Glycolithocholic acid

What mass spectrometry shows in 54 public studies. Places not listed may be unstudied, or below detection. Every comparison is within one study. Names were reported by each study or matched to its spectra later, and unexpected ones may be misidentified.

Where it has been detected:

- blood plasma (Homo sapiens) [15 studies]
- blood serum (Homo sapiens) [11 studies]
- feces (Homo sapiens) [5 studies]
- feces (Mus musculus) [4 studies]
- blood (Homo sapiens) [2 studies]
- blood plasma (Mus musculus) [2 studies]
- blood serum (Bos taurus) [1 study]
- feces (Callithrix jacchus) [1 study]
- urine (Homo sapiens) [1 study]
- jejunum (Homo sapiens with microbial community) [1 study]
- pancreatic cyst fluid (Homo sapiens) [1 study]
- BeWo cells (Homo sapiens) [1 study]
- blood serum (Homo sapiens with Plasmodium falciparum) [1 study]
- fibroblasts (Homo sapiens) [1 study]
- small intestine lumen (Homo sapiens) [1 study]
- stool (Homo sapiens) [1 study]
- blood plasma (Macaca mulatta) [1 study]
- lung (Macaca mulatta) [1 study]
- trachea (Macaca mulatta) [1 study]
- liver (Mesocricetus auratus) [1 study]
- gut contents (Mus musculus) [1 study]
- cecum (Mus musculus) [1 study]
- colon (Mus musculus) [1 study]
- stool (Mus musculus) [1 study]
- placenta (Mus musculus) [1 study]
- cecum (Rattus norvegicus) [1 study]
- lung (Rattus norvegicus) [1 study]
- blood plasma (Tamiasciurus hudsonicus) [1 study]
- feces (microbial community with Homo sapiens) [1 study]

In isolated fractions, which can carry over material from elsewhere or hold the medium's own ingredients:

- BeWo cells, culture medium (Homo sapiens) [1 study]
- HEC-1-A cells, culture medium (Streptococcus pyogenes with Homo sapiens) [1 study]

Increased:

- blood serum of male Wistar rats; RYGB surgery vs no surgery (diet-induced obesity): 3.2-fold (n=9)
- stool of healthy adult volunteers; exclusive enteral nutrition diet vs omnivore diet: 3.1-fold (n=10)
- feces of female C57BL/6J mice bearing subcutaneous tumors; high-cellulose purified diet vs low-fiber purified diet, both with anti-PD-1: 2.6-fold (n=6)

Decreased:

- blood plasma of children with ulcerative colitis; moderate/severe vs mild disease activity at week 0: 9.5-fold (n=10)
- plasma of patients with COVID-19; during COVID-19 vs before COVID-19 diagnosis: 2-fold (n=86)
- serum of male student race-walking athletes; immediately after race walk vs before race walk: 2.2-fold (n=19)
- stool of healthy adult volunteers; vegan diet vs omnivore diet: 2-fold (n=8)
- feces of female C57BL/6 mice; 2% cholestyramine diet vs control diet, day 14: 2.6-fold (n=6)
- feces of female C57BL/6 mice; 2% cholestyramine diet vs control diet, day 21: 3.4-fold (n=6)
- feces of female C57BL/6 mice; 2% cholestyramine diet vs control diet, day 28: 2-fold (n=6)